# Arabidopsis thaliana KCS19, 3-ketoacyl-CoA synthase 19

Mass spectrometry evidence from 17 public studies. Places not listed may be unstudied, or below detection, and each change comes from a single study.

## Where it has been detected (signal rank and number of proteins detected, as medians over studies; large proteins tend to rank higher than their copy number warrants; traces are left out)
seedling	#2200 of 4300 (8 studies, middle half 1900 to 2500)
shoot	#2700 of 4100 (2 studies, 2500 to 2900)
whole plant	#4000 of 7700 (2 studies, 1900 to 6000)

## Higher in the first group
seeds of Arabidopsis thaliana accession Col-0; imbibed (48 h) vs after-ripened seeds, monosomal fraction: quantified only in Col IM mono (n=3)
Arabidopsis thaliana Col-0 plants; carbon starvation vs control with carbon: 1.8x (n=4)
Arabidopsis thaliana Col-0 plants; nitrogen starvation vs control with nitrogen: 1.8x (n=4)
Arabidopsis thaliana plants; nitrogen starvation vs control with nitrogen, in atg7 knockout: 1.6x (n=4)

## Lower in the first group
rosettes of Arabidopsis thaliana Col-0 plants grown in 12 h light/12 h dark; lhy cca1 mutant vs wild type, both at 15 min twilight: 1.9x (n=4)

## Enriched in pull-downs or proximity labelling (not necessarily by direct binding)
streptavidin pull-downs of biotinylated proteins from 4-day-old Arabidopsis thaliana seedlings; PNET1-TurboID pull-down vs wild type: quantified only in PNET1-TurboID (n=2)
click-enriched newly synthesized proteins from Arabidopsis thaliana seedlings; AHA-labelled click enrichment vs no-AHA control: 4.1x (n=4)
streptavidin pull-downs from 7-day-old Arabidopsis thaliana seedlings expressing TurboID-Venus-ROP6 vs streptavidin pull-downs from 7-day-old Arabidopsis thaliana seedlings expressing TurboID-YFP; TurboID-ROP6 pull-down vs TurboID-YFP alone, both IAA-treated: 2.5x (n=3)